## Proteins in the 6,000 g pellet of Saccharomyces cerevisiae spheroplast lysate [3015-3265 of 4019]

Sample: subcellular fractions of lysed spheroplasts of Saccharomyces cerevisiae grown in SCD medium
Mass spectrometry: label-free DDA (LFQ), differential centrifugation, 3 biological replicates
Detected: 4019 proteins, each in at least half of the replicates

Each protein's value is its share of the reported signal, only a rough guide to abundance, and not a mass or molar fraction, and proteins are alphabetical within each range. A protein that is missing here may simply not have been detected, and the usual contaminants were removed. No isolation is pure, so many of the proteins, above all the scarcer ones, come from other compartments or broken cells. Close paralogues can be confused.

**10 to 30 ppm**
mRNA cap guanine-N(7) methyltransferase (ABD1): known location: nucleus; Alpha1-proteinase inhibitor-degradation deficient protein 37 (ADD37): known location: cytoplasm; Alcohol dehydrogenase 5 (ADH5): known location: cytoplasm; Iron-regulated transcriptional activator AFT1 (AFT1): known location: nucleus; Protein AIR2 (AIR2): known location: nucleus; UDP-N-acetylglucosamine--dolichyl-phosphate N-acetylglucosaminephosphotransferase (ALG7): known location: endoplasmic reticulum; Low affinity ammonium transporter (AMF1): known location: cell membrane; Scramblase ANY1 (ANY1): known location: Golgi and late endosome membrane; AP-3 complex subunit beta (APL6): known location: Golgi and cytoplasmic vesicle; AP-3 complex subunit sigma (APS3): known location: Golgi and cytoplasmic vesicle membrane; Probable transporter AQR1 (AQR1): known location: membrane; Arrestin-related trafficking adapter 10 (ART10): known location: cytoplasm; Autophagy-related protein 17 (ATG17): known location: cytoplasm and preautophagosomal structure membrane; Mitochondrial ATPase complex subunit ATP10 (ATP10): known location: mitochondrion; Mitochondrial inner membrane protease ATP23 (ATP23): known location: mitochondrion.
Myb-like DNA-binding protein BAS1 (BAS1): known location: nucleus; Bromodomain-containing factor 2 (BDF2): known location: cytoplasm and nucleus; Nuclear fusion protein BIK1 (BIK1): known location: cytoplasm and cytoskeleton; Nicotinate-nucleotide pyrophosphorylase [carboxylating] (BNA6): known location: cytoplasm and nucleus; Vacuolar-sorting protein BRO1 (BRO1): known location: cytoplasm and endosome; Phosphopantothenate--cysteine ligase CAB2 (CAB2): known location: cytoplasm and nucleus; Phosphopantetheine adenylyltransferase (CAB4): known location: cytoplasm and nucleus; CCR4-associated factor 16 (CAF16): known location: cytoplasm and nucleus; 5-demethoxyubiquinone hydroxylase, mitochondrial (CAT5): known location: mitochondrion; Copper-transporting ATPase (CCC2): known location: Golgi; Cell division control protein 15 (CDC15): known location: cytoplasm and cytoskeleton; Anaphase-promoting complex subunit CDC27 (CDC27): known location: cytoplasm and nucleus; Cell division control protein 4 (CDC4): known location: nucleus; 3-oxoacyl-[acyl-carrier-protein] synthase homolog (CEM1): known location: mitochondrion; Cytoplasmic export protein 1 (CEX1): known location: cytoplasm.
EKC/KEOPS complex subunit CGI121 (CGI121): known location: nucleus and chromosome; Kinesin-like protein CIN8 (CIN8): known location: cytoplasm and cytoskeleton; Serine/threonine-protein phosphatase 2B catalytic subunit A2 (CMP2); DNA damage-binding protein CMR1 (CMR1): known location: cytoplasm and nucleus; Conserved oligomeric Golgi complex subunit 6 (COG6): known location: Golgi; Conserved oligomeric Golgi complex subunit 7 (COG7): known location: Golgi; Ubiquinone biosynthesis O-methyltransferase, mitochondrial (COQ3): known location: mitochondrion; Ubiquinone biosynthesis protein COQ4, mitochondrial (COQ4): known location: mitochondrion; Chitin synthase 3 complex protein CSI2 (CSI2); Histone deacetylase complex subunit CTI6 (CTI6): known location: nucleus; Cytochrome c lysine N-methyltransferase 1 (CTM1): known location: cytoplasm and cytosol; Ataxin-10 homolog (CTR86): known location: cytoplasm; Pre-mRNA-splicing factor CWC2 (CWC2): known location: nucleus; Transcriptional activator protein DAL81 (DAL81): known location: nucleus; m7GpppX diphosphatase (DCS1): known location: cytoplasm and perinuclear region.
2-deoxy-glucose resistant protein 2 (DGR2); DSC E3 ubiquitin ligase complex subunit 3 (DSC3): known location: endoplasmic reticulum; Protein DSS4 (DSS4); Probable di- and tripeptidase DUG2 (DUG2): known location: cytoplasm and nucleus; Proteasome component ECM29 (ECM29): known location: cytoplasm and nucleus; Protein ECM3 (ECM3): known location: endoplasmic reticulum; Protein-lysine N-methyltransferase EFM4 (EFM4): known location: cytoplasm; Putative glucokinase-2 (EMI2): known location: cytoplasm; Exocyst complex component EXO70 (EXO70): known location: cytoplasmic vesicle and secretory vesicle; Protein FAF1 (FAF1): known location: nucleus and nucleolus; Purine-cytosine permease FCY21 (FCY21): known location: membrane; Polyphosphoinositide phosphatase (FIG4): known location: vacuole; Ferric reductase transmembrane component 4 (FRE4): known location: cell membrane; Mitochondrial Rho GTPase 1 (GEM1): known location: mitochondrion; Genetic interactor of prohibitin 7, mitochondrial (GEP7): known location: mitochondrion.
GTPase-interacting component 2 (GIC2): known location: bud neck and bud tip; Transcriptional activator/repressor GIS1 (GIS1): known location: nucleus; Protein GMH1 (GMH1): known location: Golgi and endoplasmic reticulum; Glucosamine 6-phosphate N-acetyltransferase (GNA1); Phosphatidylinositol N-acetylglucosaminyltransferase subunit GPI1 (GPI1): known location: membrane; G protein-coupled receptor GPR1 (GPR1): known location: cell membrane; 1,3-beta-glucan synthase component GSC2 (GSC2): known location: membrane; Heme-responsive zinc finger transcription factor HAP1 (HAP1): known location: nucleus; Histone acetyltransferase type B catalytic subunit (HAT1): known location: cytoplasm and nucleus; HDA1 complex subunit 3 (HDA3): known location: nucleus; Porphobilinogen deaminase (HEM3); Histone promoter control protein 2 (HPC2): known location: nucleus and chromosome; Histidine protein methyltransferase 1 (HPM1): known location: cytoplasm and nucleus; Hydroxyacyl-thioester dehydratase type 2, mitochondrial (HTD2): known location: mitochondrion; Ubiquitin-like modifier HUB1 (HUB1).
UDP-galactose transporter homolog 1 (HUT1): known location: endoplasmic reticulum; Ino eighty subunit 2 (IES2): known location: nucleus; Ino eighty subunit 4 (IES4): known location: nucleus; Chromatin-remodeling complex subunit IES6 (IES6): known location: nucleus; Increased recombination centers protein 21 (IRC21); Protein JLP2 (JLP2): known location: cytoplasm; Importin beta-like protein KAP122 (KAP122): known location: nucleus; Kinesin-like protein KIP3 (KIP3): known location: cytoplasm and cytoskeleton; Protein KTI12 (KTI12): known location: cytoplasm and nucleus; Probable mannosyltransferase KTR5 (KTR5): known location: membrane; AP-1 accessory protein LAA1 (LAA1): known location: Golgi and cytoplasmic vesicle; Membrane-anchored lipid-binding protein LAM1 (LAM1): known location: mitochondrion and endoplasmic reticulum; Regulatory protein LEU3 (LEU3): known location: nucleus; Exportin-T (LOS1): known location: nucleus and cytoplasm; Guanine nucleotide exchange factor LTE1 (LTE1): known location: cytoplasm and bud.
N-alpha-acetyltransferase 30 (MAK3): known location: cytoplasm and nucleus; Probable transporter MCH4 (MCH4): known location: membrane; Malonyl CoA-acyl carrier protein transacylase, mitochondrial (MCT1): known location: mitochondrion; Methylthioribulose-1-phosphate dehydratase (MDE1): known location: cytoplasm; ATP-dependent permease MDL1, mitochondrial (MDL1): known location: mitochondrion; GTPase-activating protein GYP2 (MDR1): known location: cytoplasm; Negative regulator of sporulation MDS3 (MDS3): known location: cytoplasm; Mitochondrial division protein 1 (MDV1): known location: mitochondrion; Mediator of RNA polymerase II transcription subunit 11 (MED11): known location: nucleus; Mediator of RNA polymerase II transcription subunit 8 (MED8): known location: nucleus; Transcriptional regulator MET31 (MET31): known location: cytoplasm and nucleus; Regulatory protein MIG1 (MIG1): known location: nucleus; Mitochondrial intermembrane space cysteine motif-containing protein MIX14 (MIX14): known location: mitochondrion; Mitochondrial metal transporter 1 (MMT1): known location: mitochondrion; Mitochondrial pyruvate carrier 1 (MPC1): known location: mitochondrion.
ATP-dependent DNA helicase MPH1 (MPH1): known location: nucleus; Small ribosomal subunit protein mS37 (MRP10): known location: mitochondrion; Large ribosomal subunit protein mL53 (MRPL44): known location: mitochondrion; Rab proteins geranylgeranyltransferase component A (MRS6); DNA mismatch repair protein MSH1, mitochondrial (MSH1): known location: mitochondrion; Lysine--tRNA ligase, mitochondrial (MSK1): known location: mitochondrion; Protein MSN1 (MSN1): known location: nucleus; Outer mitochondrial transmembrane helix translocase (MSP1): known location: mitochondrion and peroxisome; Maintenance of telomere capping protein 4 (MTC4): known location: membrane and cytoplasm; Methylenetetrahydrofolate dehydrogenase [NAD(+)] (MTD1): known location: cytoplasm and nucleus; Mitochondrial translation optimization protein 1 (MTO1): known location: mitochondrion; Exosome complex component MTR3 (MTR3): known location: cytoplasm and nucleus; Negative growth regulatory protein NGR1 (NGR1); Pro-apoptotic serine protease NMA111 (NMA111): known location: nucleus; Nicotinamide/nicotinic acid mononucleotide adenylyltransferase 2 (NMA2): known location: nucleus.
Nitrogen permease regulator 2 (NPR2): known location: vacuole; Nicotinamide riboside kinase (NRK1); Oxidant-induced cell-cycle arrest protein 5 (OCA5): known location: cytoplasm; Mitochondrial metalloendopeptidase OMA1 (OMA1): known location: mitochondrion; Origin recognition complex subunit 2 (ORC2): known location: nucleus; Origin recognition complex subunit 6 (ORC6): known location: nucleus; Flavin prenyltransferase PAD1, mitochondrial (PAD1): known location: mitochondrion; MAP kinase kinase PBS2 (PBS2): known location: cytoplasm; EKC/KEOPS complex subunit PCC1 (PCC1): known location: nucleus and chromosome; Peroxisomal membrane protein import receptor PEX19 (PEX19): known location: cytoplasm and peroxisome; Peroxisome assembly protein 22 (PEX22): known location: peroxisome; Ubiquitin-conjugating enzyme E2-21 kDa (PEX4): known location: peroxisome; Phosphate system positive regulatory protein PHO4 (PHO4): known location: cytoplasm and nucleus; RNA-binding protein PIN4 (PIN4): known location: cytoplasm; Phosducin-like protein 2 (PLP2): known location: cytoplasm.
Protein PNS1 (PNS1): known location: cell membrane; Nicotinamide mononucleotide adenylyltransferase (POF1): known location: cytoplasm and nucleus; Ribonucleases P/MRP protein subunit POP8 (POP8): known location: nucleus; Serine/threonine-protein phosphatase PP2A-like PPG1 (PPG1); Serine/threonine-protein phosphatase PP-Z2 (PPZ2); Pre-mRNA-processing factor 39 (PRP39): known location: nucleus; Pre-mRNA-processing protein PRP40 (PRP40): known location: nucleus; Pre-mRNA-splicing factor 8 (PRP8): known location: nucleus; Proline dehydrogenase, mitochondrial (PUT1): known location: mitochondrion; Pyruvate carboxylase 1 (PYC1): known location: cytoplasm; Quinidine resistance protein 3 (QDR3): known location: cell membrane; DNA repair protein RAD9 (RAD9): known location: nucleus; Decapping nuclease RAI1 (RAI1): known location: nucleus; 5'-3' exoribonuclease 2 (RAT1): known location: nucleus; Protein RCR2 (RCR2): known location: membrane.
Pre-mRNA-splicing factor RDS3 (RDS3): known location: nucleus; Resistance to glucose repression protein 1 (REG1): known location: nucleus; Rho-type GTPase-activating protein 2 (RGA2); Regulator of the glycerol channel 1 (RGC1): known location: cytoplasm; Rho-GTPase-activating protein RGD3 (RGD3): known location: cytoplasmic vesicle membrane and cell membrane; Guanine nucleotide exchange factor subunit RIC1 (RIC1): known location: Golgi; Ribonucleoside-diphosphate reductase large chain 2 (RNR3): known location: cytoplasm; Diphthine methyltransferase (RRT2): known location: cytoplasm and endosome; Restriction of telomere capping protein 3 (RTC3): known location: cytoplasm and nucleus; Protein SAN1 (SAN1); Something about silencing protein 4 (SAS4): known location: nucleus; Something about silencing protein 5 (SAS5): known location: nucleus; Protein SCD5 (SCD5): known location: membrane; Eisosome protein SEG2 (SEG2): known location: cell membrane; Suppressor of glycerol defect protein 1 (SGD1): known location: nucleus and nucleolus.
Protein SGT1 (SGT1); Protein SIA1 (SIA1); Membrane-anchored lipid-binding protein SIP3 (SIP3): known location: endoplasmic reticulum; Phosphopantothenoylcysteine decarboxylase subunit SIS2 (SIS2): known location: nucleus and cytoplasm; Exosome complex component SKI6 (SKI6): known location: cytoplasm and nucleus; Beta-glucan synthesis-associated protein SKN1 (SKN1): known location: membrane; Asparagine--tRNA ligase, mitochondrial (SLM5): known location: mitochondrion; Sigma-like sequence protein 1, mitochondrial (SLS1): known location: mitochondrion; tRNA-dihydrouridine(20) synthase [NAD(P)+] (SMM1): known location: cytoplasm and nucleus; Protein SOV1, mitochondrial (SOV1): known location: mitochondrion; Spindle pole body component SPC97 (SPC97): known location: nucleus and cytoplasm; Sporulation-specific protein SPO7 (SPO7): known location: endoplasmic reticulum and nucleus; SAGA complex subunit SPT3 (SPT3): known location: nucleus and cytoplasm; SAGA complex subunit SPT8 (SPT8): known location: nucleus; Protein SRN2 (SRN2): known location: cytoplasm and endosome.
Sulfite efflux pump SSU1 (SSU1): known location: cell membrane; Protein STB6 (STB6); Protein STE50 (STE50); SWI/SNF chromatin-remodeling complex subunit SWI1 (SWI1): known location: nucleus; Regulatory protein SWI6 (SWI6): known location: nucleus and cytoplasm; Helicase SWR1 (SWR1): known location: nucleus; Transcription initiation factor TFIID subunit 13 (TAF13): known location: nucleus; TPR repeat-containing protein associated with Hsp90 (TAH1): known location: cytoplasm and nucleus; NADPH-dependent diflavin oxidoreductase 1 (TAH18): known location: cytoplasm and mitochondrion; Tafazzin (TAZ1): known location: mitochondrion; Protein TEM1 (TEM1); Transcription initiation factor IIE subunit beta (TFA2): known location: nucleus; Transcription factor tau 60 kDa subunit (TFC8): known location: nucleus; Triacylglycerol lipase 5 (TGL5): known location: lipid droplet; THO complex subunit THP2 (THP2): known location: nucleus.
Mitochondrial import inner membrane translocase subunit TIM22 (TIM22): known location: mitochondrion; Transmembrane 9 superfamily member 2 (TMN2): known location: vacuole; Topoisomerase 1-associated factor 1 (TOF1): known location: nucleus; Trehalose-phosphatase (TPS2): known location: cytoplasm; tRNA 2'-phosphotransferase (TPT1); tRNA (guanine(10)-N(2))-methyltransferase (TRM11): known location: cytoplasm; tRNA (32-2'-O)-methyltransferase regulator TRM732 (TRM732): known location: cytoplasm; Trafficking protein particle complex subunit 23 (TRS23): known location: Golgi and endoplasmic reticulum; Trafficking protein particle complex III-specific subunit 85 (TRS85): known location: preautophagosomal structure; Ribonuclease Z (TRZ1): known location: cytoplasm and nucleus; 20S rRNA accumulation protein 4 (TSR4): known location: cytoplasm; Transmembrane E3 ubiquitin-protein ligase 1 (TUL1): known location: Golgi; Transposon Ty1-DR3 Gag-Pol polyprotein (TY1B-DR3): known location: cytoplasm and nucleus; Ubiquitin carboxyl-terminal hydrolase 7 (UBP7): known location: cytoplasm; Transcriptional regulatory protein UME6 (UME6): known location: nucleus.
Protein VHS2 (VHS2): known location: cytoplasm; Vacuolar protein sorting-associated protein 28 (VPS28): known location: cytoplasm and endosome; Vacuolar protein sorting-associated protein 70 (VPS70): known location: membrane; Vacuolar protein sorting-associated protein 71 (VPS71): known location: nucleus; Xanthine phosphoribosyltransferase 1 (XPT1): known location: cytoplasm; Protein AF-9 homolog (YAF9): known location: cytoplasm and nucleus; Uncharacterized protein YBL059W (YBL059W): known location: mitochondrion; Uncharacterized protein YBL081W (YBL081W); Uncharacterized protein YBL086C (YBL086C); Uncharacterized protein YBR197C (YBR197C); RNA-binding protein RMD9-like, mitochondrial (YBR238C): known location: mitochondrion; 5'-deoxynucleotidase YBR242W (YBR242W); Uncharacterized protein YDR132C (YDR132C): known location: cytoplasm and nucleus; Uncharacterized protein YDR239C (YDR239C): known location: cytoplasm; UDP-N-acetylglucosamine transporter YEA4 (YEA4): known location: endoplasmic reticulum.
Probable transcriptional regulatory protein HAH1 (YGR021W): known location: mitochondrion; Uncharacterized transporter YHL008C (YHL008C): known location: membrane; Uncharacterized protein YHR078W (YHR078W): known location: membrane; Uncharacterized trans-sulfuration enzyme YHR112C (YHR112C); Uncharacterized oxidoreductase YIR035C (YIR035C); Uncharacterized protein YKL018C-A (YKL018C-A): known location: cytoplasm; BTB/POZ domain-containing protein YLR108C (YLR108C): known location: nucleus; Acyl-protein thioesterase 1 (YLR118C): known location: cytoplasm and nucleus; Uncharacterized transcriptional regulatory protein YLR278C (YLR278C): known location: nucleus; Uncharacterized protein YLR287C (YLR287C): known location: cytoplasm; Uncharacterized membrane protein YLR326W (YLR326W): known location: membrane; Uncharacterized membrane protein YMR155W (YMR155W): known location: membrane; Uncharacterized protein YMR178W (YMR178W); Uncharacterized protein YMR265C (YMR265C); Uncharacterized WD repeat-containing protein YNL035C (YNL035C).
Uncharacterized protein YNL165W (YNL165W); Uncharacterized protein YNL208W (YNL208W): known location: mitochondrion; Uncharacterized protein YOL036W (YOL036W); Broad-specificity phosphatase YOR283W (YOR283W): known location: cytoplasm and nucleus; UPF0651 protein YPL107W, mitochondrial (YPL107W): known location: mitochondrion; Putative serine/threonine-protein kinase YPL150W (YPL150W); Pyridoxamine 5'-phosphate oxidase homolog (YPR172W): known location: cytoplasm and nucleus; GTP-binding protein YPT11 (YPT11): known location: endoplasmic reticulum and bud tip; Y' element ATP-dependent helicase protein 1 copy 8 (YRF1-8/YRF1-5/YRF1-1); UPF0744 protein YSC83 (YSC83): known location: mitochondrion; Probable quinone oxidoreductase (ZTA1).